**Danio rerio hadhaa, Trifunctional enzyme subunit alpha, mitochondrial**

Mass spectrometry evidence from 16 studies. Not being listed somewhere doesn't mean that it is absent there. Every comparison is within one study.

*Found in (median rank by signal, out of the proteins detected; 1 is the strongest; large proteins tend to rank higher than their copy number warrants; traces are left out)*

- ventricle | #36 of 5000 (1 study)
- atrium | #78 of 5300 (1 study)
- heart | #49 of 1200 (1 study)
- sperm | #240 of 4700 (1 study)
- heart ventricle | #72 of 440 (1 study)
- liver | #230 of 3000 (2 studies, 130 to 330)
- heart atrium | #160 of 830 (1 study)
- embryo | #600 of 2700 (2 studies, 380 to 830)
- PAC2 cells | #940 of 6400 (1 study)
- gut | #280 of 480 (1 study)
- testis | #540 of 1100 (1 study)
- larval trunk | #1400 of 5700 (1 study)
- gastrointestinal tract | #840 of 1700 (1 study)
- endothelial cells | #1200 of 2000 (1 study)
- eye | #1600 of 2700 (1 study)

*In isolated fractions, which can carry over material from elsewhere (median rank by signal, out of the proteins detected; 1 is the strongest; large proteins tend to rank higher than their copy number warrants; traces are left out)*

- skeletal muscle, mitochondria | #55 of 1100 (1 study)
- heart ventricle, half-decellularized extracellular matrix | #59 of 370 (1 study)
- heart ventricle, decellularized extracellular matrix | #61 of 360 (1 study)